**HSPG2 Heparan sulfate proteoglycan 2, Bos taurus**

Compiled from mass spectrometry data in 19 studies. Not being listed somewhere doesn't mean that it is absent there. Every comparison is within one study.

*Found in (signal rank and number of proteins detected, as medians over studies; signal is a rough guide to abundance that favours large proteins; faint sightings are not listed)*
rumen epithelium — no. 27 of 3000 (1 study)
anterior pituitary — no. 85 of 3800 (1 study)
skeletal muscle — no. 100 of 580 (2 studies, 82 to 130)
corpus luteum — no. 230 of 1700 (1 study)
longissimus thoracis muscle — no. 140 of 600 (1 study)
embryo — no. 300 of 1700 (1 study)
cumulus cells — no. 360 of 2100 (1 study)
milk — no. 160 of 400 (1 study)
milk somatic cells — no. 320 of 1500 (1 study)
arcuate nucleus — no. 560 of 4300 (1 study)
cottage cheese (microbial community with Bos taurus) — no. 310 of 700 (1 study)
vitreous humor — no. 400 of 1200 (1 study)
testis — no. 1200 of 4400 (1 study)
Brie cheese (microbial community with Bos taurus) — no. 690 of 1400 (1 study)
kidney — no. 1400 of 5200 (1 study)
MDBK cells — no. 1800 of 3100 (1 study)
MDBK cells (Bos taurus with Caprine alphaherpesvirus 1) — no. 2000 of 3100 (1 study)

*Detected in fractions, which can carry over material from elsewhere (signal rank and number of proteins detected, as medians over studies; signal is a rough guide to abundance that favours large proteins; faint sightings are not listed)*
articular cartilage, culture medium — no. 8 of 470 (1 study)
oviduct, decellularized extracellular matrix — no. 49 of 2500 (1 study)
ovarian medulla, decellularized extracellular matrix — no. 50 of 2200 (1 study)
ovarian cortex, decellularized extracellular matrix — no. 55 of 1900 (1 study)
endometrium, decellularized extracellular matrix — no. 72 of 1900 (1 study)
bone, hydroxylamine extract of residue — no. 39 of 290 (1 study)
bone, guanidine HCl extract — no. 85 of 620 (1 study)
bone, hydroxylamine extract — no. 87 of 410 (1 study)
heart, mitochondria — no. 490 of 3500 (1 study)

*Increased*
estrous cycle day >18 vs day 13-17 (regression), in corpus luteum of German Fleckvieh dairy cows: 3.4× (n=8)
pregnancy month 1-2 vs estrous cycle day 8-12, in corpus luteum of German Fleckvieh dairy cows: 1.9× (n=8)

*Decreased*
TNFα/IL-6/sIL-6R cytokines vs untreated, in culture medium of knee articular cartilage explants from 1-2-week-old calves: 1.6× (n=3)
dexamethasone vs untreated, in culture medium of knee articular cartilage explants from 1-2-week-old calves: 2.2× (n=3)
pregnancy month >7 vs month 1-2, in corpus luteum of German Fleckvieh dairy cows: 3.2× (n=8)

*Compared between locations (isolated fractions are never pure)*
endometrium vs oviduct, in Bos taurus decellularized extracellular matrix: 1.7× lower (n=10)